Title: RHTO_02603 (cAMP-dependent protein kinase catalytic subunit) in Rhodotorula toruloides

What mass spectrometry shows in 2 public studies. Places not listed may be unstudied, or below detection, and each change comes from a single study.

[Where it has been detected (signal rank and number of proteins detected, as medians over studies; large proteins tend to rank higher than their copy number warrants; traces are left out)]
  cultured cells; #1300 of 3000 (2 studies, 1100 to 1500)

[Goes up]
  120 h stationary phase vs 48 h exponential phase, in Rhodotorula toruloides cells grown on xylose in batch bioreactors: 1.7-fold (n=3)
  168 h late stationary phase vs 48 h exponential phase, in Rhodotorula toruloides cells grown on xylose in batch bioreactors: 1.6-fold (n=3)